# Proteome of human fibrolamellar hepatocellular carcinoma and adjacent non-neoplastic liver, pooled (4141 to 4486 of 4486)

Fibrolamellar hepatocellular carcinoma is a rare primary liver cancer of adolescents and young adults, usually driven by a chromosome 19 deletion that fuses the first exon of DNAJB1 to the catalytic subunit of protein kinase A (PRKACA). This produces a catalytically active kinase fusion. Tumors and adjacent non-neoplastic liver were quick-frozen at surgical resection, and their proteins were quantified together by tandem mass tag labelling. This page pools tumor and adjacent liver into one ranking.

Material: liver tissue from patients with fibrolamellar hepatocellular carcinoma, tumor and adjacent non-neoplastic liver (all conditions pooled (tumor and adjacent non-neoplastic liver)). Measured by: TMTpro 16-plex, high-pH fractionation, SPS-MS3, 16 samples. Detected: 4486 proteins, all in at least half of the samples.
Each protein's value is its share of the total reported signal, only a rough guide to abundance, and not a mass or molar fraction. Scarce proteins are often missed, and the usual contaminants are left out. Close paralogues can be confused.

- LIMD2 – LIM domain-containing protein 2  6.7 ppm
- PNKD – Probable thioesterase PNKD  6.7 ppm
- TDP2 – Tyrosyl-DNA phosphodiesterase 2  6.7 ppm
- ASCC2 – Activating signal cointegrator 1 complex subunit 2  6.7 ppm
- FAM98C – Protein FAM98C  6.7 ppm
- FCER1G – High affinity immunoglobulin epsilon receptor subunit gamma  6.7 ppm
- NOP9 – Nucleolar protein 9  6.7 ppm
- HPS5 – BLOC-2 complex member HPS5  6.6 ppm
- ANKS1A – Ankyrin repeat and SAM domain-containing protein 1A  6.6 ppm
- ADIRF – Adipogenesis regulatory factor  6.5 ppm
- ECSIT – Evolutionarily conserved signaling intermediate in Toll pathway, mitochondrial  6.5 ppm
- VCAM1 – Vascular cell adhesion protein 1  6.5 ppm
- RNF113A – E3 ubiquitin-protein ligase RNF113A  6.5 ppm
- XRCC4 – DNA repair protein XRCC4  6.5 ppm
- NUDCD3 – NudC domain-containing protein 3  6.5 ppm
- CASP4 – Caspase-4  6.5 ppm
- ANK3 – Ankyrin-3  6.5 ppm
- INPP5A – Inositol polyphosphate-5-phosphatase A  6.5 ppm
- GOLGA7 – Golgin subfamily A member 7  6.5 ppm
- RARRES2 – Retinoic acid receptor responder protein 2  6.4 ppm
- TANGO2 – Transport and Golgi organization protein 2 homolog  6.4 ppm
- RNF114 – E3 ubiquitin-protein ligase RNF114  6.4 ppm
- ANKRD44 – Serine/threonine-protein phosphatase 6 regulatory ankyrin repeat subunit B  6.4 ppm
- MDN1 – Midasin  6.3 ppm
- SERPINE2 – Glia-derived nexin  6.3 ppm
- PARVG – Gamma-parvin  6.3 ppm
- DHPS – Deoxyhypusine synthase  6.3 ppm
- LRSAM1 – E3 ubiquitin-protein ligase LRSAM1  6.3 ppm
- MYEF2 – Myelin expression factor 2  6.2 ppm
- CNOT8 – CCR4-NOT transcription complex subunit 8  6.2 ppm
- EXOSC4 – Exosome complex component RRP41  6.2 ppm
- COA7 – Cytochrome c oxidase assembly factor 7  6.2 ppm
- AGO3 – Protein argonaute-3  6.2 ppm
- PPP1R12C – Protein phosphatase 1 regulatory subunit 12C  6.2 ppm
- UNC13D – Protein unc-13 homolog D  6.2 ppm
- OBSCN – Obscurin  6.2 ppm
- TRAPPC11 – Trafficking protein particle complex subunit 11  6.2 ppm
- TBCC – Tubulin-specific chaperone C  6.1 ppm
- LIPC – Hepatic triacylglycerol lipase  6.1 ppm
- PPP6R1 – Serine/threonine-protein phosphatase 6 regulatory subunit 1  6.1 ppm
- C1QA – Complement C1q subcomponent subunit A  6.1 ppm
- ITGA6 – Integrin alpha-6  6.1 ppm
- PAK1IP1 – p21-activated protein kinase-interacting protein 1  6.1 ppm
- DBR1 – Lariat debranching enzyme  6.1 ppm
- TMCO1 – Calcium load-activated calcium channel  6 ppm
- DGAT1 – Diacylglycerol O-acyltransferase 1  6 ppm
- H1-3 – Histone H1.3  6 ppm
- FBXO4 – F-box only protein 4  6 ppm
- FETUB – Fetuin-B  6 ppm
- NUDT3 – Diphosphoinositol polyphosphate phosphohydrolase 1  6 ppm
- OSBPL8 – Oxysterol-binding protein-related protein 8  6 ppm
- MYO9B – Unconventional myosin-IXb  5.9 ppm
- UAP1L1 – UDP-N-acetylhexosamine pyrophosphorylase-like protein 1  5.9 ppm
- YBX3 – Y-box-binding protein 3  5.9 ppm
- GTF2E1 – General transcription factor IIE subunit 1  5.8 ppm
- IGBP1 – Immunoglobulin-binding protein 1  5.8 ppm
- TUBGCP2 – Gamma-tubulin complex component 2  5.8 ppm
- ZC3H7B – Zinc finger CCCH domain-containing protein 7B  5.8 ppm
- MMRN1 – Multimerin-1  5.8 ppm
- C9orf78 – Splicing factor C9orf78  5.7 ppm
- PLIN5 – Perilipin-5  5.7 ppm
- NOC3L – Nucleolar complex protein 3 homolog  5.7 ppm
- NMRAL1 – NmrA-like family domain-containing protein 1  5.7 ppm
- ASPG – 60 kDa lysophospholipase  5.6 ppm
- ERBIN – Erbin  5.6 ppm
- GNAO1 – Guanine nucleotide-binding protein G(o) subunit alpha  5.6 ppm
- RETREG2 – Reticulophagy regulator 2  5.6 ppm
- FAAH – Fatty-acid amide hydrolase 1  5.6 ppm
- PODXL – Podocalyxin  5.6 ppm
- GRN – Progranulin  5.6 ppm
- INIP – SOSS complex subunit C  5.6 ppm
- APOC3 – Apolipoprotein C-III  5.6 ppm
- OAS1 – 2'-5'-oligoadenylate synthase 1  5.6 ppm
- CDKN2C – Cyclin-dependent kinase 4 inhibitor C  5.5 ppm
- CIAO2A – Cytosolic iron-sulfur assembly component 2A  5.5 ppm
- BNIP3/BNIP3L – BCL2/adenovirus E1B 19 kDa protein-interacting protein 3  5.5 ppm
- MRPL21 – Large ribosomal subunit protein bL21m  5.5 ppm
- TNFAIP2 – Tumor necrosis factor alpha-induced protein 2  5.5 ppm
- BCAS3 – BCAS3 microtubule associated cell migration factor  5.5 ppm
- ZBTB20/ZBTB45 – Zinc finger and BTB domain-containing protein 20  5.5 ppm
- MRPL50 – Large ribosomal subunit protein mL50  5.4 ppm
- DR1 – Protein Dr1  5.4 ppm
- FASTKD1 – FAST kinase domain-containing protein 1, mitochondrial  5.4 ppm
- GNL2 – Nucleolar GTP-binding protein 2  5.4 ppm
- SLC35C1 – GDP-fucose transporter 1  5.4 ppm
- PRG2 – Bone marrow proteoglycan  5.4 ppm
- RABGAP1L – Rab GTPase-activating protein 1-like  5.4 ppm
- BAZ2B – Bromodomain adjacent to zinc finger domain protein 2B  5.4 ppm
- C2orf72 – Uncharacterized protein C2orf72  5.3 ppm
- ITGAL – Integrin alpha-L  5.3 ppm
- PDE3A – cGMP-inhibited 3',5'-cyclic phosphodiesterase 3A  5.3 ppm
- SH3PXD2B – SH3 and PX domain-containing protein 2B  5.3 ppm
- CPTP – Ceramide-1-phosphate transfer protein  5.3 ppm
- LPXN – Leupaxin  5.3 ppm
- CALCOCO1 – Calcium-binding and coiled-coil domain-containing protein 1  5.3 ppm
- ATP2C1 – Calcium-transporting ATPase type 2C member 1  5.3 ppm
- CD63 – CD63 antigen  5.3 ppm
- NHP2 – H/ACA ribonucleoprotein complex subunit 2  5.3 ppm
- CD99 – CD99 antigen  5.2 ppm
- DNAJC9 – DnaJ homolog subfamily C member 9  5.2 ppm
- TMUB1 – Transmembrane and ubiquitin-like domain-containing protein 1  5.2 ppm
- SYNJ1 – Synaptojanin-1  5.2 ppm
- HLA-DQB1 – HLA class II histocompatibility antigen, DQ beta 1 chain  5.2 ppm
- GCK – Hexokinase  5.1 ppm
- PTPN3 – Tyrosine-protein phosphatase non-receptor type 3  5.1 ppm
- DGKA – Diacylglycerol kinase alpha  5.1 ppm
- ATP1B3 – Sodium/potassium-transporting ATPase subunit beta-3  5.1 ppm
- TXNRD3 – Thioredoxin reductase 3  5.1 ppm
- PDK2 – [Pyruvate dehydrogenase (acetyl-transferring)] kinase isozyme 2, mitochondrial  5.1 ppm
- PIGS – GPI-anchor transamidase component PIGS  5.1 ppm
- MRPL53 – Large ribosomal subunit protein mL53  5.1 ppm
- PRPF18 – Pre-mRNA-splicing factor 18  5.1 ppm
- CDC40 – Pre-mRNA-processing factor 17  5.1 ppm
- YTHDC2 – 3'-5' RNA helicase YTHDC2  5 ppm
- RUFY2 – RUN and FYVE domain-containing protein 2  5 ppm
- BOK – Bcl-2-related ovarian killer protein  5 ppm
- GPC1 – Glypican-1  5 ppm
- FAM234A – Protein FAM234A  5 ppm
- MAGI1 – Membrane-associated guanylate kinase, WW and PDZ domain-containing protein 1  5 ppm
- AIG1 – Androgen-induced gene 1 protein  5 ppm
- GTPBP6 – Putative GTP-binding protein 6  5 ppm
- ATP2B2 – Plasma membrane calcium-transporting ATPase 2  4.9 ppm
- PRUNE1 – Exopolyphosphatase PRUNE1  4.9 ppm
- CMC1 – COX assembly mitochondrial protein homolog  4.9 ppm
- GBA2 – Non-lysosomal glucosylceramidase  4.9 ppm
- NPC1 – NPC intracellular cholesterol transporter 1  4.9 ppm
- UBE2R2 – Ubiquitin-conjugating enzyme E2 R2  4.9 ppm
- AQR – RNA helicase aquarius  4.9 ppm
- TRIM5 – Tripartite motif-containing protein 5  4.9 ppm
- HEATR5B – HEAT repeat-containing protein 5B  4.9 ppm
- TARBP1 – tRNA (guanosine(18)-2'-O)-methyltransferase TARBP1  4.8 ppm
- HCK – Tyrosine-protein kinase HCK  4.8 ppm
- MAST4 – Microtubule-associated serine/threonine-protein kinase 4  4.8 ppm
- TESC – Calcineurin B homologous protein 3  4.8 ppm
- GIGYF2 – GRB10-interacting GYF protein 2  4.8 ppm
- MFF – Mitochondrial fission factor  4.8 ppm
- MPZL1 – Myelin protein zero-like protein 1  4.8 ppm
- PSMG4 – Proteasome assembly chaperone 4  4.8 ppm
- NUDT12 – NAD-capped RNA hydrolase NUDT12  4.7 ppm
- CARNMT1 – Carnosine N-methyltransferase  4.7 ppm
- OCRL/INPP5B – Inositol polyphosphate 5-phosphatase OCRL  4.7 ppm
- SLC35B2 – Adenosine 3'-phospho 5'-phosphosulfate transporter 1  4.7 ppm
- CLEC11A – C-type lectin domain family 11 member A  4.7 ppm
- NECAP1 – Adaptin ear-binding coat-associated protein 1  4.7 ppm
- AKAP8 – A-kinase anchor protein 8  4.7 ppm
- RPTOR – Regulatory-associated protein of mTOR  4.6 ppm
- DAB2IP/RASAL2 – Disabled homolog 2-interacting protein  4.6 ppm
- IRF2BP1 – Interferon regulatory factor 2-binding protein 1  4.6 ppm
- ZNF330 – Zinc finger protein 330  4.6 ppm
- PRKAR1B – cAMP-dependent protein kinase type I-beta regulatory subunit  4.6 ppm
- TRMT1 – tRNA (guanine(26)-N(2))-dimethyltransferase  4.5 ppm
- RIPK2 – Receptor-interacting serine/threonine-protein kinase 2  4.5 ppm
- ZFYVE21 – Zinc finger FYVE domain-containing protein 21  4.5 ppm
- PAN2 – PAN2-PAN3 deadenylation complex catalytic subunit PAN2  4.5 ppm
- UBE2O – (E3-independent) E2 ubiquitin-conjugating enzyme  4.5 ppm
- PNO1 – RNA-binding protein PNO1  4.5 ppm
- ARHGEF17 – Rho guanine nucleotide exchange factor 17  4.5 ppm
- DCAF1 – DDB1- and CUL4-associated factor 1  4.4 ppm
- HDAC10 – Polyamine deacetylase HDAC10  4.4 ppm
- ADA2 – Adenosine deaminase 2  4.4 ppm
- MTFR1L – Mitochondrial fission regulator 1-like  4.4 ppm
- LSR – Lipolysis-stimulated lipoprotein receptor  4.3 ppm
- MRPL54 – Large ribosomal subunit protein mL54  4.3 ppm
- AFG2A – ATPase family gene 2 protein homolog A  4.3 ppm
- SHARPIN – Sharpin  4.3 ppm
- BTD – Biotinidase  4.3 ppm
- APOBEC3G – DNA dC->dU-editing enzyme APOBEC-3G  4.3 ppm
- PRMT3 – Protein arginine N-methyltransferase 3  4.3 ppm
- TTPAL – Alpha-tocopherol transfer protein-like  4.3 ppm
- MCM7 – DNA replication licensing factor MCM7  4.2 ppm
- CC2D1A – Coiled-coil and C2 domain-containing protein 1A  4.2 ppm
- DDX49 – Probable ATP-dependent RNA helicase DDX49  4.2 ppm
- CRLF3 – Cytokine receptor-like factor 3  4.2 ppm
- TAPBPL – Tapasin-related protein  4.2 ppm
- UBL7 – Ubiquitin-like protein 7  4.2 ppm
- PKN1 – Serine/threonine-protein kinase N1  4.2 ppm
- CAPN7 – Calpain-7  4.2 ppm
- MOCOS – Molybdenum cofactor sulfurase  4.2 ppm
- NFXL1 – NF-X1-type zinc finger protein NFXL1  4.2 ppm
- VWA5A – von Willebrand factor A domain-containing protein 5A  4.2 ppm
- NF2 – Merlin  4.1 ppm
- NF1 – Neurofibromin  4.1 ppm
- ZC3H18 – Zinc finger CCCH domain-containing protein 18  4.1 ppm
- ZCCHC8 – Zinc finger CCHC domain-containing protein 8  4.1 ppm
- PIK3CB/PIK3CD – Phosphatidylinositol 4,5-bisphosphate 3-kinase catalytic subunit beta isoform  4.1 ppm
- LYRM1 – LYR motif-containing protein 1  4.1 ppm
- SUN1 – SUN domain-containing protein 1  4 ppm
- AMDHD2 – N-acetylglucosamine-6-phosphate deacetylase  4 ppm
- STAMBP – STAM-binding protein  4 ppm
- WDR33 – pre-mRNA 3' end processing protein WDR33  3.9 ppm
- ZNF326 – DBIRD complex subunit ZNF326  3.9 ppm
- PTTG1IP – Pituitary tumor-transforming gene 1 protein-interacting protein  3.9 ppm
- AKAP17A – A-kinase anchor protein 17A  3.9 ppm
- DBH – Dopamine beta-hydroxylase  3.9 ppm
- SLC38A4 – Sodium-coupled neutral amino acid transporter 4  3.9 ppm
- OCLN – Occludin  3.9 ppm
- GNG2 – Guanine nucleotide-binding protein G(I)/G(S)/G(O) subunit gamma-2  3.9 ppm
- MTPAP – Poly(A) RNA polymerase, mitochondrial  3.9 ppm
- PDK1 – [Pyruvate dehydrogenase (acetyl-transferring)] kinase isozyme 1, mitochondrial  3.9 ppm
- MRPL2 – Large ribosomal subunit protein uL2m  3.8 ppm
- AGA – N(4)-(beta-N-acetylglucosaminyl)-L-asparaginase  3.8 ppm
- MUC5B – Mucin-5B  3.8 ppm
- VASN – Vasorin  3.8 ppm
- MMP8 – Neutrophil collagenase  3.8 ppm
- DENND1A – DENN domain-containing protein 1A  3.7 ppm
- ALOX5 – Polyunsaturated fatty acid 5-lipoxygenase  3.7 ppm
- NR2C2AP – Nuclear receptor 2C2-associated protein  3.6 ppm
- RNF17 – RING finger protein 17  3.6 ppm
- HLCS – Biotin--protein ligase  3.6 ppm
- STRN4 – Striatin-4  3.6 ppm
- MRPL30 – Large ribosomal subunit protein uL30m  3.6 ppm
- QRICH1 – Transcriptional regulator QRICH1  3.6 ppm
- ANAPC1 – Anaphase-promoting complex subunit 1  3.6 ppm
- CACNA2D1 – Voltage-dependent calcium channel subunit alpha-2/delta-1  3.6 ppm
- PRPF38A – Pre-mRNA-splicing factor 38A  3.5 ppm
- APAF1 – Apoptotic protease-activating factor 1  3.5 ppm
- SNRPF – Small nuclear ribonucleoprotein F  3.5 ppm
- MYO7A – Unconventional myosin-VIIa  3.5 ppm
- NUDT1 – Oxidized purine nucleoside triphosphate hydrolase  3.5 ppm
- ZC3H7A – Zinc finger CCCH domain-containing protein 7A  3.5 ppm
- CARMIL1 – F-actin-uncapping protein LRRC16A  3.5 ppm
- TMEM163 – Transmembrane protein 163  3.4 ppm
- AZU1 – Azurocidin  3.4 ppm
- GSK3A – Glycogen synthase kinase-3 alpha  3.4 ppm
- GULP1 – PTB domain-containing engulfment adapter protein 1  3.4 ppm
- GPC3/ERO1A – Glypican-3  3.4 ppm
- EIF4E2 – Eukaryotic translation initiation factor 4E type 2  3.3 ppm
- MTSS2 – Protein MTSS 2  3.3 ppm
- FYTTD1 – UAP56-interacting factor  3.3 ppm
- GFM2 – Ribosome-releasing factor 2, mitochondrial  3.3 ppm
- WFS1 – Wolframin  3.3 ppm
- LMBRD2 – G-protein coupled receptor-associated protein LMBRD2  3.2 ppm
- ARID1A – AT-rich interactive domain-containing protein 1A  3.2 ppm
- INHBE – Inhibin beta E chain  3.2 ppm
- PROX1 – Prospero homeobox protein 1  3.2 ppm
- CCDC134 – Coiled-coil domain-containing protein 134  3.2 ppm
- RNF123 – E3 ubiquitin-protein ligase RNF123  3.1 ppm
- KDELR1/KDELR2 – ER lumen protein-retaining receptor 1  3.1 ppm
- MCM5 – DNA replication licensing factor MCM5  3.1 ppm
- TMEM245 – Transmembrane protein 245  3.1 ppm
- VPS41 – Vacuolar protein sorting-associated protein 41 homolog  3.1 ppm
- FOLH1/FOLH1B – Glutamate carboxypeptidase 2  3.1 ppm
- GUF1 – Translation factor GUF1, mitochondrial  3 ppm
- CD276 – CD276 antigen  3 ppm
- CYTH1/CYTH2/CYTH3 – Cytohesin-1  3 ppm
- CFAP298 – Cilia- and flagella-associated protein 298  3 ppm
- ALKBH7 – Alpha-ketoglutarate-dependent dioxygenase alkB homolog 7, mitochondrial  3 ppm
- DDB2 – DNA damage-binding protein 2  2.9 ppm
- GALNT1 – Polypeptide N-acetylgalactosaminyltransferase 1  2.9 ppm
- TIMMDC1 – Complex I assembly factor TIMMDC1, mitochondrial  2.9 ppm
- FILIP1L – Filamin A-interacting protein 1-like  2.9 ppm
- PSME3IP1 – PSME3-interacting protein  2.9 ppm
- SRBD1 – S1 RNA-binding domain-containing protein 1  2.8 ppm
- TRAPPC2L – Trafficking protein particle complex subunit 2-like protein  2.8 ppm
- NCOA5 – Nuclear receptor coactivator 5  2.8 ppm
- WTAP – Pre-mRNA-splicing regulator WTAP  2.8 ppm
- ATP6V1G1/ATP6V1G2 – V-type proton ATPase subunit G 1  2.8 ppm
- MAP7 – Ensconsin  2.7 ppm
- RFC1 – Replication factor C subunit 1  2.7 ppm
- COL5A2 – Collagen alpha-2(V) chain  2.6 ppm
- SOAT1 – Sterol O-acyltransferase 1  2.6 ppm
- PPP4R1 – Serine/threonine-protein phosphatase 4 regulatory subunit 1  2.6 ppm
- PNKP – Bifunctional polynucleotide phosphatase/kinase  2.6 ppm
- LUZP1 – Leucine zipper protein 1  2.5 ppm
- BLTP3B – Bridge-like lipid transfer protein family member 3B  2.5 ppm
- ASPA – Aspartoacylase  2.4 ppm
- GGA2 – ADP-ribosylation factor-binding protein GGA2  2.4 ppm
- MOSPD2 – Motile sperm domain-containing protein 2  2.4 ppm
- TOM1L1 – TOM1-like protein 1  2.4 ppm
- ERRFI1 – ERBB receptor feedback inhibitor 1  2.4 ppm
- STX16 – Syntaxin-16  2.4 ppm
- H7C417 – CRAL-TRIO domain-containing protein  2.4 ppm
- PM20D2 – Xaa-Arg dipeptidase  2.4 ppm
- NOC4L – Nucleolar complex protein 4 homolog  2.4 ppm
- BOP1 – Ribosome biogenesis protein BOP1  2.4 ppm
- TBC1D4 – TBC1 domain family member 4  2.4 ppm
- GOLPH3L – Golgi phosphoprotein 3-like  2.4 ppm
- HFE – Hereditary hemochromatosis protein  2.3 ppm
- ANKRD54 – Ankyrin repeat domain-containing protein 54  2.3 ppm
- HBE1 – Hemoglobin subunit epsilon  2.3 ppm
- MASP1 – Mannan-binding lectin serine protease 1  2.3 ppm
- PAXBP1 – PAX3- and PAX7-binding protein 1  2.3 ppm
- TSPAN6 – Tetraspanin-6  2.2 ppm
- HSPA12B – Heat shock 70 kDa protein 12B  2.2 ppm
- OGFOD2 – 2-oxoglutarate and iron-dependent oxygenase domain-containing protein 2  2.2 ppm
- LAS1L – Ribosomal biogenesis protein LAS1L  2.2 ppm
- GLIPR2 – Golgi-associated plant pathogenesis-related protein 1  2.2 ppm
- ORMDL3 – ORM1-like protein 3  2.1 ppm
- RASA2 – Ras GTPase-activating protein 2  2.1 ppm
- EIPR1 – EARP and GARP complex-interacting protein 1  2.1 ppm
- ASCC1 – Activating signal cointegrator 1 complex subunit 1  2.1 ppm
- SOWAHC – Ankyrin repeat domain-containing protein SOWAHC  2 ppm
- LSM3 – U6 snRNA-associated Sm-like protein LSm3  2 ppm
- POLR1E – DNA-directed RNA polymerase I subunit RPA49  2 ppm
- CFHR3 – Complement factor H-related protein 3  2 ppm
- PREX1 – Phosphatidylinositol 3,4,5-trisphosphate-dependent Rac exchanger 1 protein  1.9 ppm
- TMEM175 – Endosomal/lysosomal proton channel TMEM175  1.9 ppm
- PLOD2 – Procollagen-lysine,2-oxoglutarate 5-dioxygenase 2  1.9 ppm
- PCSK1 – Neuroendocrine convertase 1  1.8 ppm
- WDR26 – WD repeat-containing protein 26  1.8 ppm
- F13B – Coagulation factor XIII B chain  1.8 ppm
- YIPF6 – Protein YIPF6  1.8 ppm
- PSTPIP2 – Proline-serine-threonine phosphatase-interacting protein 2  1.8 ppm
- SLC12A2 – Solute carrier family 12 member 2  1.8 ppm
- HTRA1 – Serine protease HTRA1  1.7 ppm
- THOC5 – THO complex subunit 5  1.7 ppm
- ADO – 2-aminoethanethiol dioxygenase  1.7 ppm
- MAPT – Microtubule-associated protein tau  1.7 ppm
- CHCHD5 – Coiled-coil-helix-coiled-coil-helix domain-containing protein 5  1.7 ppm
- CIAO2B – Cytosolic iron-sulfur assembly component 2B  1.7 ppm
- CYP2B6 – Cytochrome P450 2B6  1.6 ppm
- KIF2A/KIF2C – Kinesin-like protein KIF2A  1.6 ppm
- GPX7 – Glutathione peroxidase 7  1.6 ppm
- MED24 – Mediator of RNA polymerase II transcription subunit 24  1.5 ppm
- LBR – Delta(14)-sterol reductase LBR  1.5 ppm
- MMP2 – 72 kDa type IV collagenase  1.5 ppm
- GGA3 – ADP-ribosylation factor-binding protein GGA3  1.5 ppm
- COX11 – Cytochrome c oxidase assembly protein COX11, mitochondrial  1.5 ppm
- ESPN – Espin  1.5 ppm
- DDX27 – Probable ATP-dependent RNA helicase DDX27  1.5 ppm
- FSTL1 – Follistatin-related protein 1  1.5 ppm
- ANKMY2 – Ankyrin repeat and MYND domain-containing protein 2  1.4 ppm
- CGGBP1 – CGG triplet repeat-binding protein 1  1.4 ppm
- AFTPH – Aftiphilin  1.4 ppm
- HYAL1 – Hyaluronidase-1  1.4 ppm
- ZMYM3 – Zinc finger MYM-type protein 3  1.3 ppm
- GDAP2 – Ganglioside-induced differentiation-associated protein 2  1.3 ppm
- CAVIN3 – Caveolae-associated protein 3  1.3 ppm
- DPY19L1 – Dpy-19 like C-mannosyltransferase 1  1.2 ppm
- LSG1 – Large subunit GTPase 1 homolog  1.2 ppm
- MAMDC2 – MAM domain-containing protein 2  1.2 ppm
- POP1 – Ribonucleases P/MRP protein subunit POP1  1.2 ppm
- NDE1/NDEL1 – Nuclear distribution protein nudE homolog 1  1 ppm
- BICD2 – Protein bicaudal D homolog 2  0.98 ppm
- ARHGEF6 – Rho guanine nucleotide exchange factor 6  0.86 ppm
- EXOSC5 – Exosome complex component RRP46  0.85 ppm
- MLF2 – Myeloid leukemia factor 2  0.83 ppm
- RNGTT – mRNA-capping enzyme  0.79 ppm
- FXR2 – RNA-binding protein FXR2  0.78 ppm
- SUGP2 – SURP and G-patch domain-containing protein 2  0.78 ppm
- MCL1 – Induced myeloid leukemia cell differentiation protein Mcl-1  0.76 ppm
- SGTA – Small glutamine-rich tetratricopeptide repeat-containing protein alpha  0.75 ppm
- PPWD1 – Peptidylprolyl isomerase domain and WD repeat-containing protein 1  0.55 ppm
- STX10 – Syntaxin-10  0.51 ppm
- KIF3A – Kinesin-like protein KIF3A  0.44 ppm
- RTN3 – Reticulon-3  0.44 ppm